60S ribosomal protein L27 (PADG_00612), Paracoccidioides brasiliensis

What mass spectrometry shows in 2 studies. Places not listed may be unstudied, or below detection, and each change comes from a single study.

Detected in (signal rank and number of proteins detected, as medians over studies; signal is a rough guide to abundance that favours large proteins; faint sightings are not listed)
- cultured cells: rank 270 of 1800 (1 study)
- yeast cells: rank 580 of 1200 (1 study)

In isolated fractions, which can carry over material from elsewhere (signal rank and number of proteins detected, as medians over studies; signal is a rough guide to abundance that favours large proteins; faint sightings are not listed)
- cultured cells, extracellular vesicles: rank 38 of 660 (1 study)